Title: Smyd1 (Histone-lysine N-methyltransferase Smyd1) in Mus musculus

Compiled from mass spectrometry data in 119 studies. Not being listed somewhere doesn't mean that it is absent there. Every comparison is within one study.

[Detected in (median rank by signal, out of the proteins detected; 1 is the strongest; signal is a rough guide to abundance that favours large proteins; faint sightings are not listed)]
- rectus femoris muscle; no. 55 of 2700 (1 study)
- extensor digitorum longus muscle; no. 98 of 3400 (2 studies, 81 to 120)
- muscle; no. 110 of 3500 (3 studies, 86 to 160)
- quadriceps muscle; no. 130 of 3700 (2 studies, 96 to 160)
- gastrocnemius muscle; no. 120 of 2300 (8 studies, middle half 100 to 160)
- muscle-tendon junction; no. 150 of 3400 (1 study)
- triceps brachii muscle; no. 120 of 2000 (1 study)
- flexor digitorum brevis muscle; no. 120 of 1700 (1 study)
- diaphragm; no. 240 of 6100 (1 study)
- soleus muscle; no. 170 of 2700 (9 studies, middle half 130 to 280)
- skeletal muscle; no. 190 of 3200 (17 studies, middle half 120 to 210)
- heart infarct border zone; no. 220 of 2900 (1 study)
- left ventricle; no. 290 of 4700 (6 studies, 240 to 720)
- tibialis anterior muscle; no. 190 of 1900 (4 studies, 85 to 320)
- right ventricle; no. 310 of 4800 (4 studies, 220 to 750)
- heart left ventricle; no. 240 of 2900 (7 studies, 150 to 290)
- skeletal muscle fibers; no. 180 of 1500 (3 studies, 85 to 250)
- tendon; no. 280 of 3600 (1 study)
- heart; no. 320 of 3400 (38 studies, middle half 270 to 430)
- left atrium; no. 410 of 5300 (2 studies, 240 to 590)
- cardiomyocytes; no. 240 of 1600 (4 studies, 210 to 270)
- right atrium; no. 480 of 5500 (2 studies, 280 to 680)
- cardiac outflow tract; no. 1300 of 6200 (1 study)
- thoracic aorta; no. 1500 of 7900 (1 study)
- muscle stem cells; no. 1600 of 6900 (1 study)
- aortic root; no. 1000 of 2400 (1 study)
- C2C12 myotubes; no. 2200 of 5300 (2 studies, 1800 to 2500)
- blood plasma; no. 1600 of 2400 (1 study)
- brown adipose tissue; no. 2200 of 3900 (2 studies, 830 to 3500)
- sciatic nerve; no. 2900 of 6700 (2 studies, 2000 to 3700)
- forepaw; no. 2100 of 3500 (1 study)
- back skin; no. 2300 of 3600 (1 study)
- primary myoblasts; no. 3800 of 6000 (1 study)
- lung; no. 4500 of 7900 (7 studies, 2300 to 5800)
- glomeruli; no. 5600 of 9700 (1 study)

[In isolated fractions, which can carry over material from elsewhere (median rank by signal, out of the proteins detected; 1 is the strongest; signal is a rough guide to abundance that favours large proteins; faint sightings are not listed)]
- heart, decellularized extracellular matrix; no. 100 of 2600 (1 study)
- skeletal muscle, myofibrillar fraction; no. 76 of 1100 (1 study)
- skeletal muscle, insoluble fraction; no. 120 of 1800 (1 study)
- heart, membranes; no. 230 of 4900 (1 study)
- heart left ventricle, soluble fraction; no. 280 of 3800 (1 study)
- skeletal muscle, soluble fraction; no. 310 of 3100 (1 study)
- skeletal muscle, cytosol; no. 270 of 1500 (1 study)
- gastrocnemius muscle, soluble fraction; no. 480 of 4300 (1 study)

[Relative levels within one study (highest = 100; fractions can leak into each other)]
- muscle-tendon junction 100, skeletal muscle 92, tendon 37
- skeletal muscle 100, heart 59, bone marrow 2
- sciatic nerve 100, paw skin 93

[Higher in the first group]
- ERK inhibitor (24 h) vs DMSO [primary myoblasts isolated from mouse gastrocnemius muscle and expanded in culture]: 12× (n=3)

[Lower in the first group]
- sorafenib vs DMSO [C2C12 mouse myotubes]: 8.7× (n=3)
- COX10 knockout vs wild type [gastrocnemius muscle of adult male mice]: 2.3× (n=3)
- heterozygous Chchd10 mutant knock-in vs wild type [heart tissue of mice]: 1.6× (n=4)
- Pkp2 conditional knockout vs control [right ventricle of mice]: 1.3× (n=5)

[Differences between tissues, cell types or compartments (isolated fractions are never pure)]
- right atrium vs right ventricle [heart tissue of mice]: 2× lower (n=3)
- tendon vs central muscle [soleus muscle of mice, dissected into parts]: 2.5× lower (n=4)
- tendon vs muscle-tendon junction [soleus muscle of mice, dissected into parts]: 2.9× lower (n=4)